Zymomonas mobilis ZMO1979, Cobyrinic acid ac-diamide synthase [Q5NL07]

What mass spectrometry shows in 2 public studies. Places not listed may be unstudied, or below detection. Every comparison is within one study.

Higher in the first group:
Zymomonas mobilis ZM4 cultures in minimal glucose medium | oxygen exposure for 60 min vs anaerobic time zero | 1.7-fold (n=3)
Zymomonas mobilis ZM4 cultures in minimal glucose medium | oxygen exposure for 120 min vs anaerobic time zero | 1.9-fold (n=3)

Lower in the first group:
cell pellets of Zymomonas mobilis ZM4 expressing Caulobacter crescentus glycosyl hydrolase GH3 | cellobiose-adapted growth vs glucose growth | 1.8-fold (n=3)